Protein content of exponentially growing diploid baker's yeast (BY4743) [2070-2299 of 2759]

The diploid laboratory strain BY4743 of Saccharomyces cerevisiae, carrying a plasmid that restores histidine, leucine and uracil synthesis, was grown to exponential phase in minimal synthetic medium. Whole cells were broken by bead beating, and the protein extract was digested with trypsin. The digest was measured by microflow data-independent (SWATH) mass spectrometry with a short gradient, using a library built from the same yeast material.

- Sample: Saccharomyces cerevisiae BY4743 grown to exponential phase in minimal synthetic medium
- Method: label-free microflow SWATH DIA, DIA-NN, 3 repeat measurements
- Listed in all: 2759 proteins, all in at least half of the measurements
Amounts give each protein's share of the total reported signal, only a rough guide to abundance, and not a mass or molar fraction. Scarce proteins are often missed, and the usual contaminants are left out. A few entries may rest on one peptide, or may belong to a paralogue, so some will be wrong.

2070. Respiratory supercomplex factor 1, mitochondrial (RCF1) [32 ppm]
2071. Cytochrome c oxidase assembly factor 6 (COA6) [32 ppm]
2072. Inner nuclear membrane protein HEH2 (HEH2) [32 ppm]
2073. Small ribosomal subunit protein uS17m (MRPS17) [31 ppm]
2074. Ubiquitin-like modifier HUB1 (HUB1) [31 ppm]
2075. Phosphatidylinositol transfer protein PDR17 (PDR17) [31 ppm]
2076. High temperature lethal protein 1 (HTL1) [31 ppm]
2077. Small ribosomal subunit protein uS11m (MRPS18) [31 ppm]
2078. CCR4-NOT transcriptional complex subunit CAF120 (CAF120) [31 ppm]
2079. Ammonium transporter MEP2 (MEP2) [31 ppm]
2080. Regulatory protein MIG1 (MIG1) [31 ppm]
2081. UPF0743 protein YCR087C-A (YCR087C-A) [31 ppm]
2082. Ubiquitin fusion degradation protein 4 (UFD4) [31 ppm]
2083. S-adenosylmethionine permease SAM3 (SAM3) [31 ppm]
2084. Protein transport protein YOS1 (YOS1) [31 ppm]
2085. 5-demethoxyubiquinone hydroxylase, mitochondrial (CAT5) [31 ppm]
2086. Uncharacterized protein YHR202W (YHR202W) [31 ppm]
2087. Uroporphyrinogen decarboxylase (HEM12) [31 ppm]
2088. GTPase-activating protein GYP2 (MDR1) [31 ppm]
2089. Small ribosomal subunit protein uS7m (RSM7) [31 ppm]
2090. UPF0768 protein YBL029C-A (YBL029C-A) [30 ppm]
2091. Serine/threonine-protein phosphatase 2A activator 2 (RRD2) [30 ppm]
2092. Aspartyl aminopeptidase 4 (APE4) [30 ppm]
2093. Ribosome biogenesis protein SSF1 (SSF1) [30 ppm]
2094. Structural maintenance of chromosomes protein 3 (SMC3) [30 ppm]
2095. ATF/CREB activator 2 (CST6) [30 ppm]
2096. Heterotrimeric G protein gamma subunit GPG1 (GPG1) [30 ppm]
2097. RHO GTPase-activating protein RGD1 (RGD1) [30 ppm]
2098. Small ribosomal subunit protein uS12m (MRPS12) [30 ppm]
2099. Nucleoporin ASM4 (ASM4) [30 ppm]
2100. Protein MUM2 (MUM2) [30 ppm]
2101. Actin-like protein ARP8 (ARP8) [30 ppm]
2102. Large ribosomal subunit protein uL5m (MRPL7) [29 ppm]
2103. Adenylate cyclase (CYR1) [29 ppm]
2104. Pantothenate kinase CAB1 (CAB1) [29 ppm]
2105. Dynein light chain 1, cytoplasmic (DYN2) [29 ppm]
2106. E3 ubiquitin-protein ligase BRE1 (BRE1) [29 ppm]
2107. Vacuolar protein sorting-associated protein 45 (VPS45) [29 ppm]
2108. Calcium permeable stress-gated cation channel 1 (CSC1) [29 ppm]
2109. U3 small nucleolar RNA-associated protein 5 (UTP5) [29 ppm]
2110. Transcriptional regulatory protein SDS3 (SDS3) [29 ppm]
2111. Uncharacterized protein YOR020W-A (YOR020W-A) [29 ppm]
2112. Polyamine transporter 2 (TPO2) [29 ppm]
2113. ATP-dependent DNA helicase SRS2 (SRS2) [29 ppm]
2114. PHO85 cyclin-6 (PCL6) [29 ppm]
2115. Isoamyl acetate-hydrolyzing esterase (IAH1) [29 ppm]
2116. Uncharacterized protein YDL144C (YDL144C) [29 ppm]
2117. Fructose-2,6-bisphosphatase (FBP26) [28 ppm]
2118. SAGA complex subunit NGG1 (NGG1) [28 ppm]
2119. L-lactate dehydrogenase (cytochrome) (CYB2) [28 ppm]
2120. Translation initiation factor eIF2B subunit gamma (GCD1) [28 ppm]
2121. Copper metallothionein 1-2 (CUP1-2/CUP1-1) [28 ppm]
2122. mRNA transport regulator MTR2 (MTR2) [28 ppm]
2123. Oligoribonuclease, mitochondrial (REX2) [28 ppm]
2124. Flap endonuclease 1 (RAD27) [28 ppm]
2125. Protein-lysine N-methyltransferase EFM1 (EFM1) [28 ppm]
2126. Homocysteine S-methyltransferase 1 (MHT1) [28 ppm]
2127. Meiotic sister-chromatid recombination protein 3 (MSC3) [28 ppm]
2128. Nucleoporin NUP53 (NUP53) [28 ppm]
2129. WD repeat-containing protein YPL247C (YPL247C) [28 ppm]
2130. Diphthine--ammonia ligase (DPH6) [28 ppm]
2131. Decapping nuclease RAI1 (RAI1) [27 ppm]
2132. Poly(A) polymerase (PAP1) [27 ppm]
2133. Large ribosomal subunit protein uL4m (YML6) [27 ppm]
2134. Constitutive acid phosphatase (PHO3/PHO5) [27 ppm]
2135. Negative growth regulatory protein NGR1 (NGR1) [27 ppm]
2136. Protein PBN1 (PBN1) [27 ppm]
2137. Protein AST1 (AST1) [27 ppm]
2138. SWI5-dependent HO expression protein 4 (SHE4) [27 ppm]
2139. NADPH dehydrogenase 3 (OYE3/OYE2) [27 ppm]
2140. ATP-dependent clpX-like chaperone, mitochondrial (MCX1) [27 ppm]
2141. Sugar utilization regulatory protein IMP2 (IMP2') [27 ppm]
2142. Uncharacterized protein YFR018C (YFR018C) [27 ppm]
2143. N-alpha-acetyltransferase 30 (MAK3) [27 ppm]
2144. Protein STB3 (STB3) [27 ppm]
2145. Transcription regulatory protein SNF6 (SNF6) [27 ppm]
2146. Protein HLJ1 (HLJ1) [27 ppm]
2147. Signal peptidase complex catalytic subunit SEC11 (SEC11) [27 ppm]
2148. Mediator of RNA polymerase II transcription subunit 11 (MED11) [27 ppm]
2149. Protein interacting with Hsp90 1 (PIH1) [27 ppm]
2150. Cell division control protein 1 (CDC1) [26 ppm]
2151. t-SNARE affecting a late Golgi compartment protein 2 (TLG2) [26 ppm]
2152. Nicotinamide mononucleotide adenylyltransferase (POF1) [26 ppm]
2153. Actin-regulating kinase PRK1 (PRK1/ARK1) [26 ppm]
2154. 5'-deoxynucleotidase YGK1 (YGK1) [26 ppm]
2155. Barrierpepsin (BAR1) [26 ppm]
2156. Protein LTV1 (LTV1) [26 ppm]
2157. Fe-S cluster assembly protein DRE2 (DRE2) [26 ppm]
2158. Large ribosomal subunit protein mL46 (MRPL17) [26 ppm]
2159. Low-affinity glucose transporter HXT4 (HXT4) [26 ppm]
2160. Oligomycin resistance ATP-dependent permease YOR1 (YOR1) [26 ppm]
2161. Ribonuclease T2-like (RNY1) [26 ppm]
2162. Cystathionine gamma-synthase (STR2) [26 ppm]
2163. Histone deacetylase HDA1 (HDA1) [26 ppm]
2164. Uncharacterized protein YML108W (YML108W) [26 ppm]
2165. GPI transamidase component GAA1 (GAA1) [26 ppm]
2166. Ribonuclease H2 subunit B (RNH202) [26 ppm]
2167. Uncharacterized ABC transporter ATP-binding protein YDR061W (YDR061W) [26 ppm]
2168. COX assembly mitochondrial protein (CMC1) [26 ppm]
2169. Bud site selection protein 14 (BUD14) [26 ppm]
2170. Ribosome production factor 1 (RPF1) [25 ppm]
2171. Protein transport protein BET1 (BET1) [25 ppm]
2172. Polyamine transporter 4 (TPO4) [25 ppm]
2173. Phosphopantothenoylcysteine decarboxylase subunit SIS2 (SIS2) [25 ppm]
2174. tRNA threonylcarbamoyladenosine dehydratase 1 (TCD1) [25 ppm]
2175. Uncharacterized protein YMR130W (YMR130W) [25 ppm]
2176. U3 small nucleolar RNA-associated protein 18 (UTP18) [25 ppm]
2177. Proteasome assembly chaperone 2 (ADD66) [25 ppm]
2178. mRNA 3'-end-processing protein RNA14 (RNA14) [25 ppm]
2179. Dehydrodolichyl diphosphate synthase complex subunit RER2 (RER2) [25 ppm]
2180. Transcriptional activator/repressor GIS1 (GIS1) [25 ppm]
2181. Membrane-bound O-acyltransferase GUP1 (GUP1) [25 ppm]
2182. Ubiquitin ligase-binding protein BUL1 (BUL1) [25 ppm]
2183. Alpha-ketoglutarate-dependent sulfonate dioxygenase (JLP1) [25 ppm]
2184. tRNA (guanine(9)-N1)-methyltransferase (TRM10) [25 ppm]
2185. Protein DOM34 (DOM34) [25 ppm]
2186. Antiviral protein SKI8 (SKI8) [25 ppm]
2187. Small ribosomal subunit protein uS4m (NAM9) [25 ppm]
2188. N-alpha-acetyltransferase 38, NatC auxiliary subunit (MAK31) [25 ppm]
2189. Aspartate aminotransferase, mitochondrial (AAT1) [25 ppm]
2190. Phosphatidylglycerol phospholipase C (PGC1) [25 ppm]
2191. Protein transport protein SFT1 (SFT1) [25 ppm]
2192. Ribosome assembly protein 3 (RSA3) [24 ppm]
2193. Serine/threonine-protein kinase KIN2 (KIN2) [24 ppm]
2194. Small ribosomal subunit protein eS19B (RPS19B) [24 ppm]
2195. DNA-directed RNA polymerase III subunit RPC10 (RPC11) [24 ppm]
2196. U3 small nucleolar RNA-associated protein 20 (UTP20) [24 ppm]
2197. Protein IVY1 (IVY1) [24 ppm]
2198. Altered inheritance of mitochondria protein 46, mitochondrial (AIM46) [24 ppm]
2199. Protein N-terminal and lysine N-methyltransferase EFM7 (NNT1) [24 ppm]
2200. ATP-dependent RNA helicase MAK5 (MAK5) [24 ppm]
2201. tRNA (guanosine(18)-2'-O)-methyltransferase (TRM3) [24 ppm]
2202. Vacuolar protein-sorting-associated protein 60 (VPS60) [24 ppm]
2203. ER-localized J domain-containing protein 5 (ERJ5) [24 ppm]
2204. Putative uridine kinase DAS2 (DAS2) [24 ppm]
2205. Mitochondrial import inner membrane translocase subunit TIM16 (PAM16) [24 ppm]
2206. Serine/threonine-protein kinase KSP1 (KSP1) [24 ppm]
2207. Guanine nucleotide-binding protein subunit beta (STE4) [24 ppm]
2208. Transmembrane 9 superfamily member 2 (TMN2) [24 ppm]
2209. Mitochondrial ATPase complex subunit ATP10 (ATP10) [24 ppm]
2210. tRNA pseudouridine synthase 4 (PUS4) [23 ppm]
2211. Trafficking protein particle complex subunit 33 (TRS33) [23 ppm]
2212. Small nuclear ribonucleoprotein Sm D2 (SMD2) [23 ppm]
2213. RQC trigger complex helicase SLH1 (SLH1) [23 ppm]
2214. cAMP-dependent protein kinase type 2 (TPK2) [23 ppm]
2215. Leucine carboxyl methyltransferase 1 (PPM1) [23 ppm]
2216. Mannosyltransferase regulator 4 (MNN4) [23 ppm]
2217. DNA damage response protein kinase DUN1 (DUN1) [23 ppm]
2218. Small ribosomal subunit protein uS15m (MRPS28) [23 ppm]
2219. Transcriptional regulatory protein UME1 (UME1) [23 ppm]
2220. Mitochondrial metal transporter 2 (MMT2) [23 ppm]
2221. Uncharacterized transcriptional regulatory protein YLL054C (YLL054C) [23 ppm]
2222. Transposon Ty1-DR6 Gag-Pol polyprotein (TY1B-DR6/TY2B-GR2/TY1B-A/…) [23 ppm]
2223. Mitochondrial pyrimidine nucleotide transporter RIM2 (RIM2) [23 ppm]
2224. Transcriptional activator HAA1 (HAA1) [23 ppm]
2225. Nuclear import protein MOG1 (MOG1) [23 ppm]
2226. Long-chain-fatty-acid--CoA ligase 3 (FAA3) [23 ppm]
2227. RNA exonuclease NGL2 (NGL2) [23 ppm]
2228. Large ribosomal subunit protein mL57 (MRPL15) [23 ppm]
2229. Exocyst complex component EXO84 (EXO84) [23 ppm]
2230. Uncharacterized protein YHR097C (YHR097C) [23 ppm]
2231. Phospholipid-transporting ATPase DRS2 (DRS2) [23 ppm]
2232. Large ribosomal subunit protein uL14m (MRPL38) [23 ppm]
2233. Large ribosomal subunit protein bL31m (MRPL36) [22 ppm]
2234. Phosphatase PSR1 (PSR1) [22 ppm]
2235. TATA-binding protein-associated factor MOT1 (MOT1) [22 ppm]
2236. Tyrosine-protein phosphatase 1 (PTP1) [22 ppm]
2237. Iron sulfur cluster assembly protein 1, mitochondrial (ISU1) [22 ppm]
2238. Serine/threonine-protein kinase RIM11/MSD1 (RIM11) [22 ppm]
2239. Cytochrome b-c1 complex subunit 9, mitochondrial (QCR9) [22 ppm]
2240. AP-1-like transcription factor YAP1 (YAP1) [22 ppm]
2241. Large ribosomal subunit protein uL11m (MRPL19) [22 ppm]
2242. Protein NSG1 (NSG1) [22 ppm]
2243. Cargo-transport protein YPP1 (YPP1) [22 ppm]
2244. tRNA endonuclease VMS1 (VMS1) [22 ppm]
2245. Transcription initiation factor IIE subunit beta (TFA2) [22 ppm]
2246. Protein SOK2 (SOK2/PHD1) [22 ppm]
2247. Sterol esterase TGL1 (TGL1) [22 ppm]
2248. Dihydrosphingosine 1-phosphate phosphatase LCB3 (LCB3) [21 ppm]
2249. Large ribosomal subunit protein mL38 (MRPL35) [21 ppm]
2250. Uncharacterized endoplasmic reticulum membrane protein YMR122W-A (YMR122W-A) [21 ppm]
2251. Mitochondrial zinc maintenance protein 1, mitochondrial (MZM1) [21 ppm]
2252. Tyrosine-protein phosphatase YVH1 (YVH1) [21 ppm]
2253. Nucleus-vacuole junction protein 2 (NVJ2) [21 ppm]
2254. DNA repair protein RAD51 (RAD51) [21 ppm]
2255. Uncharacterized protein YDR476C (YDR476C) [21 ppm]
2256. Protein YIP4 (YIP4) [21 ppm]
2257. Phospholipid:diacylglycerol acyltransferase (LRO1) [21 ppm]
2258. Protein MUK1 (MUK1) [21 ppm]
2259. SWI5-dependent HO expression protein 3 (SHE3) [21 ppm]
2260. NAD-dependent protein deacetylase HST2 (HST2) [21 ppm]
2261. Protein CBP3, mitochondrial (CBP3) [21 ppm]
2262. S-adenosylmethionine decarboxylase proenzyme (SPE2) [21 ppm]
2263. Ubiquitin carboxyl-terminal hydrolase 12 (UBP12) [21 ppm]
2264. Oxidation resistance protein 1 (OXR1) [21 ppm]
2265. Ergosteryl-beta-glucosidase (EGH1) [21 ppm]
2266. Protein PRY2 (PRY2) [21 ppm]
2267. Spermine synthase SPE4 (SPE4) [21 ppm]
2268. UPF0357 protein YCL012C (YCL012C) [21 ppm]
2269. Small ribosomal subunit protein uS9m (MRPS9) [21 ppm]
2270. RNA polymerase II-associated protein 1 (PAF1) [21 ppm]
2271. GTP-binding protein RHO2 (RHO2) [20 ppm]
2272. Uncharacterized protein YPR063C (YPR063C) [20 ppm]
2273. SNF1 protein kinase subunit beta-2 (SIP2) [20 ppm]
2274. rDNA transcriptional regulator POL5 (POL5) [20 ppm]
2275. Large ribosomal subunit protein bL9m (MRPL50) [20 ppm]
2276. Silencing boundary-establishment protein FUB1 (FUB1) [20 ppm]
2277. Uncharacterized oxidoreductase YNL181W (PBR1) [20 ppm]
2278. Partitioning protein REP1 (REP1) [20 ppm]
2279. cAMP-dependent protein kinase type 1 (TPK1) [20 ppm]
2280. CUE domain-containing protein CUE4 (CUE4) [20 ppm]
2281. Small ribosomal subunit protein mS46 (RSM28) [20 ppm]
2282. Protein YIM1 (YIM1) [20 ppm]
2283. Sorting nexin MVP1 (MVP1) [20 ppm]
2284. Polyamine oxidase FMS1 (FMS1) [20 ppm]
2285. Guanine nucleotide-binding protein alpha-1 subunit (GPA1) [20 ppm]
2286. Succinate dehydrogenase assembly factor 2, mitochondrial (SDH5) [20 ppm]
2287. Protein SLM4 (SLM4) [20 ppm]
2288. Uncharacterized protein YIL002W-A (YIL002W-A) [20 ppm]
2289. tRNA (carboxymethyluridine(34)-5-O)-methyltransferase (TRM9) [20 ppm]
2290. Exosome complex component RRP42 (RRP42) [20 ppm]
2291. Mediator of RNA polymerase II transcription subunit 16 (SIN4) [20 ppm]
2292. Nucleolar complex protein 14 (NOP14) [20 ppm]
2293. Uncharacterized protein YER152C (YER152C) [20 ppm]
2294. Family of serine hydrolases 2 (FSH2) [20 ppm]
2295. Golgi apparatus membrane protein TVP18 (TVP18) [20 ppm]
2296. Inner nuclear membrane protein SRC1 (SRC1) [20 ppm]
2297. Mediator of RNA polymerase II transcription subunit 4 (MED4) [20 ppm]
2298. Histone acetyltransferase type B catalytic subunit (HAT1) [20 ppm]
2299. Post-transcriptional regulator MKT1 (MKT1) [20 ppm]